**5566808 (Sorting nexin), Aedes aegypti**

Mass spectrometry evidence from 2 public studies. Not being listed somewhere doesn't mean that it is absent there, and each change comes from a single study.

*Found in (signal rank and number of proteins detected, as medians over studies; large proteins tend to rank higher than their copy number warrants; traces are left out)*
Aag-2 cells [no. 400 of 1400 (1 study)]
Aag-2 cells (Aedes aegypti with Chikungunya virus) [no. 440 of 1300 (1 study)]
testis (Aedes aegypti with Wolbachia pipientis) [no. 840 of 2400 (1 study)]

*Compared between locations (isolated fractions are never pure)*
Aedes aegypti; early embryo vs testis: quantified only in testis (n=3)